# BP3092 (Phospholipase D protein), Bordetella pertussis

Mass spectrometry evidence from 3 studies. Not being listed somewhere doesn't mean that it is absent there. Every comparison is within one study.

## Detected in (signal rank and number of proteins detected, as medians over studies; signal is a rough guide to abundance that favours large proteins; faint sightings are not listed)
- cultured cells [rank 940 of 1900 (2 studies, 870 to 1000)]

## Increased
- hfq deletion vs wild type, both in iron-replete medium — Bordetella pertussis Tohama I cultured in Steiner-Scholte medium — quantified only in hfq mutant iron-replete (n=4)
- iron-depleted vs iron-replete medium, hfq mutant — Bordetella pertussis Tohama I cultured in Steiner-Scholte medium — 3.2-fold (n=4)